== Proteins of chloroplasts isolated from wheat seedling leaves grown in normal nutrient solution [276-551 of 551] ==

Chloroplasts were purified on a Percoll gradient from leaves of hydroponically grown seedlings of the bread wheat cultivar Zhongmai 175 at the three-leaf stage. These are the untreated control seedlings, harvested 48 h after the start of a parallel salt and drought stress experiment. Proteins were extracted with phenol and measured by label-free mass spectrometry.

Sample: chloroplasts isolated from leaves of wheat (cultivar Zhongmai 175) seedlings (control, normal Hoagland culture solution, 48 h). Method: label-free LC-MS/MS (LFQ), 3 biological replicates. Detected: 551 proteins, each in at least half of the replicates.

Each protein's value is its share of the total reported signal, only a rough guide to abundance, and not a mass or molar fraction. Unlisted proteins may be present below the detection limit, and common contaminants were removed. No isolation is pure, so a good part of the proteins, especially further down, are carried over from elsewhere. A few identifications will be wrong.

NAD(P)-bd_dom domain-containing protein (LOC123146248): 160 ppm; TPR_REGION domain-containing protein (A0A3B6MQC1): 150 ppm; PG_binding_1 domain-containing protein (LOC123046128): 150 ppm; Peptidyl-prolyl cis-trans isomerase (CYP20-2): 150 ppm; Thioredoxin domain-containing protein (LOC123045423): 150 ppm; Elongation factor 1-alpha (TEF1): 150 ppm; PGR5-like protein 1A, chloroplastic (A0A3B6I1J2): 140 ppm; PEROXIDASE_4 domain-containing protein (A0A3B6TID6): 140 ppm; ATP synthase subunit d, mitochondrial (CAMPLR22A2D_LOCUS2925): 140 ppm; Uncharacterized protein (LOC123077901): 140 ppm; PPM-type phosphatase domain-containing protein (A0A3B6GSD2): 140 ppm; NADH dehydrogenase [ubiquinone] flavoprotein 1, mitochondrial (A0A3B6C7H1): 140 ppm; Uncharacterized protein (TRAES_3BF280100010CFD_c1): 140 ppm; Methyltransf_11 domain-containing protein (A0A3B6EH80): 140 ppm; RuBisCO large subunit-binding protein subunit alpha, chloroplastic (CAMPLR22A2D_LOCUS410): 130 ppm; glycerate dehydrogenase (A0A341WSR4): 130 ppm; SRP54 domain-containing protein (A0A3B6JI96): 130 ppm; Ferrochelatase (A0A3B5YUZ6): 130 ppm; Succinate--CoA ligase (CAMPLR22A2D_LOCUS1831): 130 ppm; Proline-rich family protein (A0A3B5ZYW6): 120 ppm; Methyltransf_11 domain-containing protein (A0A3B6SSP4): 120 ppm.
Uncharacterized protein (LOC123139373): 120 ppm; Uncharacterized protein (CAMPLR22A2D_LOCUS1318): 120 ppm; SOUL heme-binding protein (A0A3B6TH02): 120 ppm; Protease Do-like 5, chloroplastic (LOC123119289): 120 ppm; J domain-containing protein (A0A3B6KFJ1): 120 ppm; Uncharacterized protein (A0A3B6IPT8): 120 ppm; Uncharacterized protein (A0A3B5Z3Y7): 120 ppm; Chloroplast inositol phosphatase-like protein (TaThf1): 120 ppm; Uncharacterized protein (A0A3B6MNB6): 120 ppm; ABC1 domain-containing protein (A0A3B6RIE7): 120 ppm; DUF1350 domain-containing protein (A0A3B6KGZ2): 120 ppm; PsbP domain-containing protein (A0A3B6RDT8): 110 ppm; FMN hydroxy acid dehydrogenase domain-containing protein (A0A096ULI5): 110 ppm; Tyrosinase_Cu-bd domain-containing protein (A0A3B6NJI8): 110 ppm; Chlorophyll a-b binding protein, chloroplastic (A0A3B6QLJ2): 110 ppm; GST N-terminal domain-containing protein (CAMPLR22A2D_LOCUS3109): 110 ppm; ABC1 domain-containing protein (A0A3B6PJR2): 110 ppm; Tetratricopeptide repeat domain containing protein, expressed (TAA_ctg0011b.00140.1): 100 ppm; Chloroplast inner envelope protein (A0A3B5ZUP0): 100 ppm; Ferredoxin, chloroplastic (PETF): 100 ppm; Iso_dh domain-containing protein (A0A3B6QHG5): 100 ppm.
Elongation factor Tu (A0A3B6LY97): 100 ppm; Rubredoxin-like domain-containing protein (LOC123110694): 100 ppm; Superoxide dismutase (SOD3.1): 100 ppm; Peptidase_S26 domain-containing protein (LOC123168003): 100 ppm; Protein groES (CAMPLR22A2D_LOCUS1333): 100 ppm; Aconitate hydratase (A0A3B6FKB3): 100 ppm; PAP fibrillin domain-containing protein (LOC123059850): 100 ppm; Uncharacterized protein (A0A3B6B2P5): 99 ppm; inorganic diphosphatase (A0A3B6QIV4): 98 ppm; Sedoheptulose-1,7-bisphosphatase, chloroplastic (TAA_ctg0079b.00010.1): 96 ppm; Uncharacterized protein (A0A3B5ZSZ8): 94 ppm; Thioredoxin domain-containing protein (A0A3B6HVA0): 94 ppm; DUF1995 domain-containing protein (A0A3B6I412): 94 ppm; Ribosomal protein (A0A3B5YZT7): 94 ppm; Chlorophyll a-b binding protein, chloroplastic (A0A3B6U5D2): 93 ppm, detected in 2 of 3; PHB domain-containing protein (A0A3B6LXL8): 93 ppm; Armadillo-like repeats domain-containing protein (A0A3B6DGJ4): 91 ppm; PAP_fibrillin domain-containing protein (CAMPLR22A2D_LOCUS4862): 91 ppm; PDZ domain-containing protein (A0A3B6AXS0): 91 ppm; Formate dehydrogenase, mitochondrial (W5IA32): 89 ppm; Succinate dehydrogenase [ubiquinone] flavoprotein subunit, mitochondrial (A0A3B6LU07): 88 ppm.
Histone H2B (A0A3B6QJF3): 88 ppm; DUF1995 domain-containing protein (A0A3B6QBS7): 87 ppm; DUF4336 domain-containing protein (A0A3B6A0A1): 87 ppm; Aldo_ket_red domain-containing protein (CAMPLR22A2D_LOCUS2507): 87 ppm; enoyl-[acyl-carrier-protein] reductase (NADH) (A0A3B6MRL4): 86 ppm; Protein translocase subunit SecA (A0A3B6GQJ1): 86 ppm; PsbP domain-containing protein (A0A3B6RRQ8): 86 ppm, detected in 2 of 3; Salt stress root protein RS1 (A0A3B6GTT8): 85 ppm; PAP_fibrillin domain-containing protein (LOC123090812): 84 ppm; PKS_ER domain-containing protein (A0A3B6DGH2): 84 ppm; NADH dehydrogenase [ubiquinone] 1 beta subcomplex subunit 9 (LOC123166843): 83 ppm; Lipoyl-binding domain-containing protein (A0A3B6IM87): 82 ppm; DJ-1/PfpI domain-containing protein (A0A3B6EE47): 82 ppm; Citrate synthase (A0A3B6QDC7): 81 ppm; 3-oxoacyl-[acyl-carrier-protein] synthase (LOC123156046): 81 ppm; V-type proton ATPase catalytic subunit A (A0A341Y4U2): 81 ppm; CAAD domain-containing protein (CAMPLR22A2D_LOCUS2314): 81 ppm; Mitochondrial phosphate transporter (A0A3B6QLZ6): 79 ppm; argininosuccinate synthase (A0A3B5YYM1): 79 ppm; Epimerase domain-containing protein (A0A3B6Q9G0): 79 ppm; CAAD domain-containing protein (A0A3B6PS73): 77 ppm.
Acetyltransferase component of pyruvate dehydrogenase complex (A0A3B6QBJ3): 77 ppm; Triosephosphate isomerase, chloroplastic (A0A3B6LR16): 77 ppm; Uncharacterized protein (LOC123060643): 77 ppm; Rhodanese domain-containing protein (LOC123127597): 76 ppm; CAAD domain-containing protein (A0A3B6PPB1): 75 ppm; Aldo_ket_red domain-containing protein (A0A3B6IKB6): 74 ppm; Thylakoid membrane protein slr0575 (A0A3B6RJJ6): 74 ppm; Chaperonin CPN60-2, mitochondrial (A0A3B6IY77): 74 ppm; NADH dehydrogenase [ubiquinone] flavoprotein 2, mitochondrial (A0A3B5Z1D4): 74 ppm; PsbP domain-containing protein (LOC123062336): 73 ppm, detected in 2 of 3; ATP-synt_DE_N domain-containing protein (A0A3B6AXM6): 73 ppm; GrpE protein homolog (A0A3B6MP52): 73 ppm; Glutaredoxin-dependent peroxiredoxin (A0A3B6GS43): 72 ppm; Aminotran_5 domain-containing protein (LOC123155556): 72 ppm; Cytochrome b-c1 complex subunit 7 (A0A3B6KP84): 71 ppm; Uncharacterized protein (A0A3B6IQJ2): 71 ppm, detected in 2 of 3; DUF7148 domain-containing protein (TRAES_3BF085200020CFD_c1): 70 ppm; PAP_fibrillin domain-containing protein (CAMPLR22A2D_LOCUS4348): 70 ppm; Acid phosphatase (LOC123150066): 70 ppm; Aldedh domain-containing protein (LOC543101): 69 ppm; RRM domain-containing protein (A0A3B6TEQ7): 69 ppm.
PsbP domain-containing protein (A0A3B6H1D8): 69 ppm; Peroxisomal ascorbate peroxidase (APX): 66 ppm; Epimerase domain-containing protein (A0A3B6MKP5): 66 ppm; ATP synthase subunit a, chloroplastic (atpI): 66 ppm; Pyruvate dehydrogenase E1 component subunit alpha (CAMPLR22A2D_LOCUS100): 66 ppm; Photosystem II reaction center Psb28 protein (A0A3B6HZ53): 66 ppm; 4Fe-4S ferredoxin-type domain-containing protein (A0A3B6KQS3): 66 ppm; Protein kinase domain-containing protein (A0A3B5YVU2): 65 ppm; SnoaL-like domain-containing protein (CAMPLR22A2D_LOCUS376): 64 ppm; Rhodanese domain-containing protein (TRAES_3BF087900020CFD_c1): 64 ppm; Uncharacterized protein (TRAES_3BF021900080CFD_c1): 63 ppm; Outer envelope pore protein 24, chloroplastic (A0A3B6HYH4): 61 ppm; Ribulose bisphosphate carboxylase activase B (RcaB): 61 ppm, detected in 2 of 3; D-3-phosphoglycerate dehydrogenase (CAMPLR22A2D_LOCUS5073): 61 ppm; Uncharacterized protein (A0A3B6H3E8): 60 ppm; RuBisCO large subunit-binding protein subunit alpha, chloroplastic (A0A3B6HYB1): 60 ppm; Large ribosomal subunit protein uL14c (rpl14): 60 ppm; SOUL heme-binding protein (A0A3B6RIJ5): 59 ppm; Histone H3.2 (CAMPLR): 59 ppm; Uncharacterized protein (A0A3B5ZYA9): 59 ppm; Peptidylprolyl isomerase (A0A3B6NM37): 59 ppm.
NAD(P)H-quinone oxidoreductase subunit S, chloroplastic (A0A3B5XW56): 59 ppm; Fructose-bisphosphate aldolase (fba): 58 ppm; Thioredoxin M-type, chloroplastic (Q9ZP21): 58 ppm; 50S ribosomal protein L12, chloroplastic (TRAES_3BF028000060CFD_c1): 57 ppm; Pyruvate dehydrogenase E1 component subunit beta (A0A3B6LQ52): 57 ppm; Rhodanese domain-containing protein (A0A3B6H2P5): 57 ppm; malate dehydrogenase (A0A3B5ZZP1): 57 ppm; Lipoyl-binding domain-containing protein (A0A3B6D590): 57 ppm; DUF1995 domain-containing protein (LOC123143494): 57 ppm; Abhydrolase_3 domain-containing protein (A0A3B6D8X9): 56 ppm; Uncharacterized protein (I0JTV2): 56 ppm, detected in 2 of 3; Uncharacterized protein (A0A3B5ZVK4): 56 ppm; NADH dehydrogenase (nad7): 55 ppm; 2-phytyl-1,4-beta-naphthoquinone methyltransferase, chloroplastic (MENG): 54 ppm; NAD(P)-bd_dom domain-containing protein (A0A3B6DDI9): 54 ppm; Photolyase/cryptochrome alpha/beta domain-containing protein (A0A3B6LPN8): 54 ppm; Proton gradient regulation 5 (PGR5): 53 ppm; demethylphylloquinone reductase (A0A3B6RBU0): 51 ppm; PDZ domain-containing protein (A0A3B6RH79): 50 ppm; Methyltransf_11 domain-containing protein (TRAES_3BF111700030CFD_c1): 50 ppm; D1 protease-like protein (A0A3B6FMH4): 49 ppm.
Mitochondrial-processing peptidase subunit alpha (A0A3B6EBM8): 49 ppm; Succinate dehydrogenase [ubiquinone] iron-sulfur subunit, mitochondrial (sdh2-rps14): 48 ppm; Peptidyl-prolyl cis-trans isomerase (A0A3B6JEB6): 48 ppm; PsbP domain-containing protein (A0A3B6IUN0): 48 ppm, detected in 2 of 3; Vacuolar proton ATPase subunit E (VATE): 47 ppm; PspA/IM30 family protein (A0A3B6DB33): 47 ppm; Uncharacterized protein (A0A3B6T9J5): 47 ppm; Photosystem I assembly protein Ycf3 (ycf3): 46 ppm; Uncharacterized protein (A0A3B6GVP6): 46 ppm; J domain-containing protein (A0A3B6GYK7): 46 ppm; Glyceraldehyde-3-phosphate dehydrogenase (GAPC): 46 ppm; Vacuolar proton pump subunit B (W5HK74): 46 ppm; Cathepsin propeptide inhibitor domain-containing protein (A0A3B6HQC6): 45 ppm; AT1G65230-like protein (TAA_ctg0091b.00050.1): 45 ppm; Oxygen-evolving enhancer protein 1, chloroplastic (PSBO): 45 ppm; Methyltransf_11 domain-containing protein (g-TMT): 45 ppm; Pyruvate dehydrogenase E1 component subunit beta (TRAES_3BF132300040CFD_c1): 44 ppm; PG_binding_1 domain-containing protein (LOC123189897): 44 ppm; 4-aminobutyrate--pyruvate transaminase (TaSAG1): 44 ppm; NAD(P)-bd_dom domain-containing protein (LOC123139971): 44 ppm; PEROXIDASE_4 domain-containing protein (A0A3B6MNJ0): 43 ppm.
Protein HHL1, chloroplastic (A0A3B6QGV9): 43 ppm, detected in 2 of 3; Arginase protein (ARG): 42 ppm; Uncharacterized protein (LOC123146350): 42 ppm; Large ribosomal subunit protein uL10c (LOC123092508): 41 ppm; Photosystem I assembly protein Ycf4 (ycf4): 41 ppm; AB hydrolase-1 domain-containing protein (LOC123130832): 40 ppm, detected in 2 of 3; 6-phosphogluconate dehydrogenase, decarboxylating (TRAES_3BF052700140CFD_c1): 40 ppm; SOUL heme-binding protein (A0A3B6TTP1): 40 ppm; Pyruvate carboxyltransferase domain-containing protein (A0A3B6LJ99): 39 ppm; Uncharacterized protein (A0A3B6MND7): 39 ppm; hydroperoxide dehydratase (A0A3B6HS52): 38 ppm, detected in 2 of 3; Putative cytochrome c oxidase subunit (A0A3B6AUA6): 38 ppm; ACT domain-containing protein ACR (A0A3B6SDB4): 37 ppm; Mitochondrial import receptor subunit TOM40-1 (A0A3B6JKR0): 36 ppm; Sacchrp_dh_NADP domain-containing protein (LOC123120341): 36 ppm; Uncharacterized protein (A0A3B6GSR9): 36 ppm, detected in 2 of 3; ATP-dependent Clp protease proteolytic subunit (A0A3B6QIB1): 36 ppm; Tocopherol cyclase (TC): 35 ppm, detected in 2 of 3; mitochondrial processing peptidase (A0A3B6HQH0): 35 ppm; Actin (A0A3B5XYX6): 35 ppm; Membrane insertase YidC/Oxa/ALB C-terminal domain-containing protein (A0A3B6FG04): 35 ppm.
NADH dehydrogenase [ubiquinone] iron-sulfur protein 4, mitochondrial (CAMPLR22A2D_LOCUS1778): 35 ppm; PsbP domain-containing protein (CAMPLR22A2D_LOCUS3056): 34 ppm, detected in 2 of 3; fumarate hydratase (A0A3B6HV32): 34 ppm; Uncharacterized protein (LOC123045656): 34 ppm, detected in 2 of 3; AB hydrolase-1 domain-containing protein (A0A3B6QIN9): 33 ppm; Thylakoid lumenal 17.9 kDa protein, chloroplastic (A0A3B6GRB7): 33 ppm, detected in 2 of 3; Apyrase (A0A3B6JRZ2): 33 ppm; Epimerase domain-containing protein (A0A3B6NX91): 32 ppm; Tr-type G domain-containing protein (A0A3B6SM60): 32 ppm; Acetyltransferase component of pyruvate dehydrogenase complex (A0A3B6R751): 32 ppm; FabA domain-containing protein (A0A3B6B2N0): 32 ppm; PDZ domain-containing protein (A0A3B6AU73): 31 ppm; HATPase_c domain-containing protein (A0A3B6KBY5): 31 ppm, detected in 2 of 3; Bac_surface_Ag domain-containing protein (A0A3B6JIU6): 31 ppm; Carbamoyl phosphate synthase arginine-specific large chain, chloroplastic (TRAES_3BF042100190CFD_c1): 30 ppm; Rubredoxin-like domain-containing protein (A0A3B6JFD6): 30 ppm, detected in 2 of 3; Glutamate-1-semialdehyde 2,1-aminomutase, chloroplastic (A0A3B6REW9): 30 ppm; Aminotran_1_2 domain-containing protein (A0A3B6JIZ3): 30 ppm; Succinate dehydrogenase subunit 5, mitochondrial (A0A3B6TCX2): 29 ppm; PG_binding_1 domain-containing protein (CAMPLR22A2D_LOCUS3820): 27 ppm, detected in 2 of 3; Photosynthetic NDH subunit of subcomplex B 5, chloroplastic (TRAES_3BF010800060CFD_c1): 27 ppm, detected in 2 of 3.
Oxidored_q6 domain-containing protein (A0A1D5W9E8): 26 ppm, detected in 2 of 3; Lipocln_cytosolic_FA-bd_dom domain-containing protein (TIL-2): 26 ppm; Malic enzyme (NADP-ME1): 26 ppm; Lipocln_cytosolic_FA-bd_dom domain-containing protein (Tatil): 26 ppm; assimilatory sulfite reductase (ferredoxin) (A0A3B5Y4V5): 26 ppm, detected in 2 of 3; 14-3-3 protein (14R2): 26 ppm, detected in 2 of 3; Cytochrome c domain-containing protein (CAMPLR22A2D_LOCUS2465): 25 ppm, detected in 2 of 3; Peptidylprolyl isomerase (LOC123087132): 25 ppm, detected in 2 of 3; Protein LOW PSII ACCUMULATION 1, chloroplastic (A0A3B6B1H2): 25 ppm; AMP-binding domain-containing protein (A0A3B6GTN8): 24 ppm; Outer envelope pore protein 16, chloroplastic (A0A3B5ZN20): 24 ppm, detected in 2 of 3; CAAD domain-containing protein (A0A3B6C4X6): 24 ppm; Small ribosomal subunit protein bS1c (A0A3B6JJD8): 24 ppm, detected in 2 of 3; PHB domain-containing protein (CAMPLR22A2D_LOCUS3278): 24 ppm; Peptidylprolyl isomerase (A0A3B6QF26): 24 ppm, detected in 2 of 3; Heat shock cognate 70 kDa protein (A0A3B6JIR3): 23 ppm, detected in 2 of 3; Peptidase M50 domain-containing protein (A0A3B6GQD4): 23 ppm, detected in 2 of 3; Ferritin (A0A3B6LKC3): 23 ppm; Acetyl-coenzyme A carboxylase (Acc-1): 22 ppm; S5 DRBM domain-containing protein (A0A3B6JJP1): 22 ppm; Cofac_haem_bdg domain-containing protein (A0A3B5Z0B2): 22 ppm, detected in 2 of 3.
Uncharacterized protein (A0A3B6MV93): 22 ppm; Putative aldehyde dehydrogenase WIS1 (wis1): 22 ppm, detected in 2 of 3; Protochlorophyllide reductase A, chloroplastic (PORA): 22 ppm, detected in 2 of 3; N-acetyltransferase domain-containing protein (LOC123111114): 22 ppm, detected in 2 of 3; Glyceraldehyde-3-phosphate dehydrogenase (A0A3B6QCR3): 21 ppm, detected in 2 of 3; Protein kinase domain-containing protein (CAMPLR22A2D_LOCUS5184): 21 ppm, detected in 2 of 3; Phospho-2-dehydro-3-deoxyheptonate aldolase (LOC123044160): 20 ppm, detected in 2 of 3; DUF7895 domain-containing protein (A0A3B6NHP1): 20 ppm; Uncharacterized protein (A0A3B6HVS6): 20 ppm; SLH domain-containing protein (A0A3B6N3D1): 20 ppm, detected in 2 of 3; PsbP domain-containing protein (LOC123189252): 19 ppm, detected in 2 of 3; Aminotran_5 domain-containing protein (A0A3B6LLB2): 19 ppm; SAM domain-containing protein (A0A3B6DDY4): 19 ppm; CCB4 (A0A3B6CH58): 18 ppm, detected in 2 of 3; Glutamate--cysteine ligase (A0A3B5XW96): 17 ppm, detected in 2 of 3; Uncharacterized protein (A0A3B6NY74): 17 ppm, detected in 2 of 3; NAD(P)H-quinone oxidoreductase subunit 1, chloroplastic (ndhA): 17 ppm, detected in 2 of 3; Glutathione peroxidase (T1WSS4): 17 ppm, detected in 2 of 3; Uncharacterized protein (A0A3B6LIR6): 17 ppm, detected in 2 of 3; Isocitrate dehydrogenase (TRAES_3BF051600040CFD_c1): 17 ppm, detected in 2 of 3; DUF7880 domain-containing protein (LOC123089249): 16 ppm, detected in 2 of 3.
Dihydrolipoamide acetyltransferase component of pyruvate dehydrogenase complex (A0A3B6LIS6): 16 ppm, detected in 2 of 3; Dihydrolipoamide acetyltransferase component of pyruvate dehydrogenase complex (LOC123123478): 16 ppm, detected in 2 of 3; Eukaryotic initiation factor 4A (P41378): 15 ppm; Clp ATPase C-terminal domain-containing protein (A0A3B6QEE0): 15 ppm; Malate dehydrogenase (A3KLL4): 15 ppm; Pyridoxal phosphate homeostasis protein (A0A3B6H611): 15 ppm, detected in 2 of 3; Chloroplast ABC1-like family protein (A0A3B6MQ30): 15 ppm, detected in 2 of 3; PKS_ER domain-containing protein (A0A3B6TL94): 14 ppm; Ribulose-phosphate 3-epimerase (W5E5Z3): 14 ppm, detected in 2 of 3; Allene oxide cyclase (AOC1): 14 ppm, detected in 2 of 3; Chaperonin CPN60-2, mitochondrial (LOC123119731): 13 ppm, detected in 2 of 3; PALP domain-containing protein (A0A3B6TVG4): 13 ppm, detected in 2 of 3; ADK_lid domain-containing protein (A0A3B6MN40): 13 ppm, detected in 2 of 3; Uncharacterized protein (A0A3B6NV28): 13 ppm; EF-hand domain-containing protein (A0A3B6RPU9): 11 ppm, detected in 2 of 3; PHB domain-containing protein (A0A3B6RFX8): 10 ppm, detected in 2 of 3; RRM domain-containing protein (A0A3B6C4N3): 9.1 ppm, detected in 2 of 3; PAP_fibrillin domain-containing protein (LOC123125963): 8.9 ppm; Complex1_30kDa domain-containing protein (A0A3B6PKP4): 8.7 ppm, detected in 2 of 3; MAR-binding filament-like protein 1 (A0A3B5YVB3): 8.3 ppm, detected in 2 of 3; Aconitate hydratase (A0A3B6IV48): 8.2 ppm, detected in 2 of 3.
Semialdhyde_dh domain-containing protein (A0A3B6IP32): 7.4 ppm, detected in 2 of 3; RRM domain-containing protein (A0A3B6KAJ8): 5.8 ppm, detected in 2 of 3; Uncharacterized protein (TaFAD7): 1.3 ppm, detected in 2 of 3.